# TorCAD operon transcriptional regulatory protein TorR (torR) in Escherichia coli [P38684]

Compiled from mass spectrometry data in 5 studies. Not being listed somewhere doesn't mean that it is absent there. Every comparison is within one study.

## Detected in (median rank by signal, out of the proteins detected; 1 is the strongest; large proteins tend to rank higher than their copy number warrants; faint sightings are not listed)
cultured cells	rank 1500 of 2400 (2 studies, 1400 to 1600)

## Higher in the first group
Escherichia coli BW25113 cultures; CP4-57 prophage deletion vs wild type, mid-log in LB: 1.7-fold (n=3)
Escherichia coli BW25113 cultures; ssrA deletion vs wild type, mid-log in LB: 1.6-fold (n=3)
soluble fraction of E. coli delta metC cells grown in minimal medium to stationary phase; Resc4 expression vs natural metC expression: 1.6-fold (n=3)

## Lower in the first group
Escherichia coli ATCC 25922 cells grown in LB to early stationary phase; corramycin (0.125x MIC) vs DMSO: 1.9-fold (n=4)